## Caenorhabditis elegans copb-1 (Coatomer subunit beta)

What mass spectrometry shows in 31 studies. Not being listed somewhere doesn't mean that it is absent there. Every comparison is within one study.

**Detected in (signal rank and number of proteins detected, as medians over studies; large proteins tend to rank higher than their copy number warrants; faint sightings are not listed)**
larva: #290 of 3300 (1 study)
dauer larva: #350 of 3100 (1 study)
young adult: #350 of 3000 (4 studies, 150 to 620)
whole animal: #470 of 4700 (4 studies, 380 to 580)
L4 larva: #320 of 1700 (1 study)
embryo: #370 of 1900 (1 study)
whole body: #580 of 3300 (8 studies, middle half 320 to 730)
intestine: #520 of 2100 (1 study)
whole organism: #800 of 4100 (6 studies, 560 to 980)
gonad: #720 of 2500 (1 study)
adult worm: #900 of 2100 (1 study)
whole worm: #830 of 1400 (1 study)

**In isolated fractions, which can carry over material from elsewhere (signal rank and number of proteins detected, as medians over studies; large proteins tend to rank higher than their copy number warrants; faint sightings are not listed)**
whole-animal lysate, insoluble fraction: #260 of 2700 (1 study)
whole animal, insoluble fraction: #410 of 3900 (1 study)
whole-animal lysate, soluble fraction: #660 of 4000 (1 study)
whole animal, polysomes: #690 of 2900 (1 study)

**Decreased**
added Sip1 vs no added chaperone [soluble fraction of lysate from non-synchronized hsp-17 deletion Caenorhabditis elegans heated at 37 °C]: 1.7-fold (n=4)

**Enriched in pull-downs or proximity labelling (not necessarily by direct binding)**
GCN-1 pull-down vs N2 control [GFP-Trap pull-downs from Caenorhabditis elegans]: 8.4-fold (n=3)
TurboID::PRG-1 pull-down vs TurboID::PIE-1 3'UTR control [TurboID proximity-labelling pull-downs from adult Caenorhabditis elegans]: 3.1-fold (n=3)

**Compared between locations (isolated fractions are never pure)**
gonad vs intestine, single-worm tissue [Caenorhabditis elegans]: 2.1-fold lower (n=6)
gonad vs intestine, tissue pooled from five worms [Caenorhabditis elegans]: 1.8-fold lower (n=4)
gonad vs intestine [Caenorhabditis elegans]: 2-fold lower (n=3)